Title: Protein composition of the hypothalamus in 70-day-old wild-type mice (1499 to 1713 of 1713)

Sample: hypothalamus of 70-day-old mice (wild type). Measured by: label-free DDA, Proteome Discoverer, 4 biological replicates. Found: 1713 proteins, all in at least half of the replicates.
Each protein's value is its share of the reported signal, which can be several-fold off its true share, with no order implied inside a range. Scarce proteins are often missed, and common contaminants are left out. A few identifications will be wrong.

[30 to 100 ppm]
symbol	protein name
Acsl1	Long-chain-fatty-acid--CoA ligase 1
Arl6ip5	PRA1 family protein 3
Atl2	Atlastin-2
Bcl2l13	Bcl-2-like protein 13
Bpgm	Bisphosphoglycerate mutase
Bzw1	eIF5-mimic protein 2
Camk1	Calcium/calmodulin-dependent protein kinase type 1
Chgb	Secretogranin-1
Cntn2	Contactin-2
Ddx6	Probable ATP-dependent RNA helicase DDX6
Eif3k	Eukaryotic translation initiation factor 3 subunit K
Eif5	Eukaryotic translation initiation factor 5
Elp1	Elongator complex protein 1
Glg1	Golgi apparatus protein 1
Grk2	Beta-adrenergic receptor kinase 1
Irgq	Immunity-related GTPase family Q protein
Isca2	Iron-sulfur cluster assembly 2 homolog, mitochondrial
Kctd12	BTB/POZ domain-containing protein KCTD12
Map7d1	MAP7 domain-containing protein 1
Mmut	Methylmalonyl-CoA mutase, mitochondrial
Myef2	Myelin expression factor 2
Nagk	N-acetyl-D-glucosamine kinase
Nptxr	Neuronal pentraxin receptor
Nrip2	Nuclear receptor-interacting protein 2
Numbl	Numb-like protein
Pak3	Serine/threonine-protein kinase PAK 3
Pfas	Phosphoribosylformylglycinamidine synthase
Plcxd3	PI-PLC X domain-containing protein 3
Pnp	Purine nucleoside phosphorylase
Ppp1r2	Protein phosphatase inhibitor 2
Prep	Prolyl endopeptidase
Pycr3	Pyrroline-5-carboxylate reductase 3
Rab3gap1	Rab3 GTPase-activating protein catalytic subunit
Rangap1	Ran GTPase-activating protein 1
Rpn2	Dolichyl-diphosphooligosaccharide--protein glycosyltransferase subunit 2
Rps10	Small ribosomal subunit protein eS10
Rras2	Ras-related protein R-Ras2
Ruvbl1	RuvB-like 1
Sgtb	Small glutamine-rich tetratricopeptide repeat-containing protein beta
Slc39a12	Zinc transporter ZIP12
Snrpd1	Small nuclear ribonucleoprotein Sm D1
U2af2	Splicing factor U2AF 65 kDa subunit
Ubqln1	Ubiquilin-1
Zc2hc1a	Zinc finger C2HC domain-containing protein 1A

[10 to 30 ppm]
gene	protein name
Abcb7	Iron-sulfur clusters transporter ABCB7, mitochondrial
Abcb8	Mitochondrial potassium channel ATP-binding subunit
Abce1	ATP-binding cassette sub-family E member 1
Abhd14b	Putative protein-lysine deacylase ABHD14B
Ablim2	Actin-binding LIM protein 2
Abracl	Costars family protein ABRACL
Acaa1a	3-ketoacyl-CoA thiolase A, peroxisomal
Acadvl	Very long-chain specific acyl-CoA dehydrogenase, mitochondrial
Acsl3	Fatty acid CoA ligase Acsl3
Acss1	Acetyl-coenzyme A synthetase 2-like, mitochondrial
Actr10	Actin-related protein 10
Actr3b	Actin-related protein 3B
Adgrg1	Adhesion G-protein coupled receptor G1
Adgrl1	Adhesion G protein-coupled receptor L1
Adss1	Adenylosuccinate synthetase isozyme 1
Agpat1	1-acyl-sn-glycerol-3-phosphate acyltransferase alpha
Agpat3	1-acyl-sn-glycerol-3-phosphate acyltransferase gamma
Aldh3a2	Aldehyde dehydrogenase family 3 member A2
Ank3	Ankyrin-3
Anxa2	Annexin A2
Ap3s1	AP-3 complex subunit sigma-1
Apeh	Acylamino-acid-releasing enzyme
Arrb1	Beta-arrestin-1
As3mt	Arsenite methyltransferase
Asl	Argininosuccinate lyase
Atat1	Alpha-tubulin N-acetyltransferase 1
Braf	Serine/threonine-protein kinase B-raf
Btbd17	BTB/POZ domain-containing protein 17
C3	Complement C3
Cadps2	Calcium-dependent secretion activator 2
Capza1	F-actin-capping protein subunit alpha-1
Cbr3	Carbonyl reductase [NADPH] 3
Ccar2	Cell cycle and apoptosis regulator protein 2
Ccdc136	Coiled-coil domain-containing protein 136
Cdc42bpb	Serine/threonine-protein kinase MRCK beta
Cdk18	Cyclin-dependent kinase 18
Cep170	Centrosomal protein of 170 kDa
Chchd2	Coiled-coil-helix-coiled-coil-helix domain-containing protein 2
Chchd4	Mitochondrial intermembrane space import and assembly protein 40
Ciapin1	Anamorsin
Cirbp	Cold-inducible RNA-binding protein
Ckap5	Cytoskeleton-associated protein 5
Clasp1	CLIP-associating protein 1
Clybl	Citramalyl-CoA lyase, mitochondrial
Cnbp	CCHC-type zinc finger nucleic acid binding protein
Cntnap1	Contactin-associated protein 1
Cpsf6	Cleavage and polyadenylation specificity factor subunit 6
Cyfip1	Cytoplasmic FMR1-interacting protein 1
Dad1	Dolichyl-diphosphooligosaccharide--protein glycosyltransferase subunit DAD1
Dcaf7	DDB1- and CUL4-associated factor 7
Dctn4	Dynactin subunit 4
Ddah2	Putative hydrolase DDAH2
Ddc	Aromatic-L-amino-acid decarboxylase
Dgkb	Diacylglycerol kinase beta
Dip2b	Disco-interacting protein 2 homolog B
Ehd1	EH domain-containing protein 1
Ehd4	EH domain-containing protein 4
Eif3e	Eukaryotic translation initiation factor 3 subunit E
Eif4g1	Eukaryotic translation initiation factor 4 gamma 1
Enah	Protein enabled homolog
Epm2aip1	EPM2A-interacting protein 1
Evl	Ena/VASP-like protein
Faf2	FAS-associated factor 2
Fah	Fumarylacetoacetase
Fgf12	Fibroblast growth factor 12
Fn3krp	Ketosamine-3-kinase
Gabbr1	Gamma-aminobutyric acid type B receptor subunit 1
Gabrb1	Gamma-aminobutyric acid receptor subunit beta-1
Gabrb3	Gamma-aminobutyric acid receptor subunit beta-3
Gart	Trifunctional purine biosynthetic protein adenosine-3
Gprc5b	G-protein coupled receptor family C group 5 member B
Gstm7	Glutathione S-transferase Mu 7
Gucy1b1	Guanylate cyclase soluble subunit beta-1
Hexb	Beta-hexosaminidase subunit beta
Hsd17b11	Estradiol 17-beta-dehydrogenase 11
Huwe1	E3 ubiquitin-protein ligase HUWE1
Ilf3	Interleukin enhancer-binding factor 3
Impdh2	Inosine-5'-monophosphate dehydrogenase 2
Ipo9	Importin-9
Isoc1	Isochorismatase domain-containing protein 1
Itfg1	T-cell immunomodulatory protein
Kbtbd11	Kelch repeat and BTB domain-containing protein 11
Lgi3	Leucine-rich repeat LGI family member 3
Mapk10	Mitogen-activated protein kinase 10
Mboat7	Membrane-bound acylglycerophosphatidylinositol O-acyltransferase MBOAT7
Mccc2	Methylcrotonoyl-CoA carboxylase beta chain, mitochondrial
Mpp1	55 kDa erythrocyte membrane protein
Mtap	S-methyl-5'-thioadenosine phosphorylase
Mtfp1	Mitochondrial fission process protein 1
Mthfd1l	Monofunctional C1-tetrahydrofolate synthase, mitochondrial
Myg1	MYG1 exonuclease
Myh9	Myosin-9
Myo18a	Unconventional myosin-XVIIIa
Nbea	Neurobeachin
Necab2	N-terminal EF-hand calcium-binding protein 2
Nf1	Neurofibromin
Nit2	Omega-amidase NIT2
Nmral1	NmrA-like family domain-containing protein 1
Nrxn2	Neurexin-2
Nrxn3	Neurexin-3
Ntrk2	BDNF/NT-3 growth factors receptor
Nudcd3	NudC domain-containing protein 3
Pcyox1l	Prenylcysteine oxidase 1-like
Pgs1	CDP-diacylglycerol--glycerol-3-phosphate 3-phosphatidyltransferase, mitochondrial
Pin1	Peptidyl-prolyl cis-trans isomerase NIMA-interacting 1
Plcl2	Inactive phospholipase C-like protein 2
Plxna1	Plexin-A1
Pmm2	Phosphomannomutase 2
Ppm1h	Protein phosphatase 1H
Ppp1r1b	Protein phosphatase 1 regulatory subunit 1B
Ppp2r2d	Serine/threonine-protein phosphatase 2A 55 kDa regulatory subunit B delta isoform
Ppp2r5c	Serine/threonine-protein phosphatase 2A 56 kDa regulatory subunit gamma isoform
Prkcd	Protein kinase C delta type
Prl	Prolactin
Prpsap1	Phosphoribosyl pyrophosphate synthase-associated protein 1
Psmd6	26S proteasome non-ATPase regulatory subunit 6
Pspc1	Paraspeckle component 1
Ptprs	Receptor-type tyrosine-protein phosphatase S
Rab11fip5	Rab11 family-interacting protein 5
Rab12	Ras-related protein Rab-12
Rab39b	Ras-related protein Rab-39B
Rab4a	Ras-related protein Rab-4A
Rac3	Ras-related C3 botulinum toxin substrate 3
Ranbp3	Ran-binding protein 3
Rapgef4	Rap guanine nucleotide exchange factor 4
Rbm14	RNA-binding protein 14
Reps1	RalBP1-associated Eps domain-containing protein 1
Rps23	Small ribosomal subunit protein uS12
RTRAF	RNA transcription, translation and transport factor protein
S100b	Protein S100-B
Sae1	SUMO-activating enzyme subunit 1
Sbf1	Myotubularin-related protein 5
Sec13	Protein SEC13 homolog
Sec23a	Protein transport protein Sec23A
Septin4	Septin-4
Sh3glb1	Endophilin-B1
Slc2a13	Proton myo-inositol cotransporter
Slc44a1	Choline transporter-like protein 1
Slc7a14	Solute carrier family 7 member 14
Snta1	Alpha-1-syntrophin
Snx30	Sorting nexin-30
Snx5	Sorting nexin-5
Sptb	Spectrin beta chain, erythrocytic
Srr	Serine racemase
Stk39	STE20/SPS1-related proline-alanine-rich protein kinase
Stoml2	Stomatin-like protein 2, mitochondrial
Syn3	Synapsin-3
Syngap1	Ras/Rap GTPase-activating protein SynGAP
Syt5	Synaptotagmin-5
Syt7	Synaptotagmin-7
Tiprl	TIP41-like protein
Tln1	Talin-1
Tm9sf2	Transmembrane 9 superfamily member 2
Tmem163	Transmembrane protein 163
Tnpo2	Transportin-2
Tom1	Target of Myb1 membrane trafficking protein
Tomm40	Mitochondrial import receptor subunit TOM40 homolog
Tsfm	Elongation factor Ts, mitochondrial
Ttc7b	Tetratricopeptide repeat protein 7B
Twf2	Twinfilin-2
Txndc5	Thioredoxin domain-containing protein 5
Uba3	NEDD8-activating enzyme E1 catalytic subunit
Vps45	Vacuolar protein sorting-associated protein 45
Vps51	Vacuolar protein sorting-associated protein 51 homolog
Vti1b	Vesicle transport through interaction with t-SNAREs homolog 1B
Wdr77	Methylosome protein WDR77

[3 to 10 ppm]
gene	name
Atp6v1b1	V-type proton ATPase subunit B, kidney isoform
Hapln4	Hyaluronan and proteoglycan link protein 4
Nedd4	E3 ubiquitin-protein ligase NEDD4
Nos1	Nitric oxide synthase 1
Osbpl1a	Oxysterol-binding protein-related protein 1